== Liver proteome of UCP1 knockout versus UCP1/SUCNR1 double knockout mice on a Western diet ==

Mice lacking UCP1, the uncoupling protein of brown and beige fat, were compared with mice lacking both UCP1 and the succinate receptor SUCNR1 after 14 weeks on a Western diet. The study proposes that without UCP1, succinate accumulates in the liver and promotes inflammation through SUCNR1 on stellate cells and macrophages, so removing the receptor tests that route.

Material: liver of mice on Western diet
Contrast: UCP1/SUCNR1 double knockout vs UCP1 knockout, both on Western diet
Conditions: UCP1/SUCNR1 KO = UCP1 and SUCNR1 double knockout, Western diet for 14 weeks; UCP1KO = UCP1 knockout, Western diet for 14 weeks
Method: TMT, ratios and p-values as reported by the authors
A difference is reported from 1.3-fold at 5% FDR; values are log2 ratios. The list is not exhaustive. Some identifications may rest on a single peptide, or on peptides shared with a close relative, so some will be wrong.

Of 7871 proteins tested, 7 were higher and 3 lower in “UCP1/SUCNR1 KO” than in “UCP1KO”.

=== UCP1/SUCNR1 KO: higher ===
Serpinb1a [Q9D154]: +1.2; Gnmt [Q9QXF8]: +0.8; Adss1 [P28650]: +0.6; Cyb5a [P56395]: +0.5; Q5EBG8 (Uncharacterized protein C1orf50 homolog): +0.5; Dus1l [Q8C2P3]: +0.4; Gatd3 [Q9D172]: +0.4.

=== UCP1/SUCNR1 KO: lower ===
Aadac [Q99PG0]: -1.0; Tsen2 [Q6P7W5]: -0.5; Setd6 [Q9CWY3]: -0.4.

Glycine N-methyltransferase and the elastase inhibitor Serpinb1a are higher in the double knockout. The Aadac gene lies immediately next to Sucnr1 on the chromosome, so its decrease may reflect the engineered locus rather than loss of receptor signalling. The 6 double-knockout samples come from only 5 mice, so they are not all independent individuals.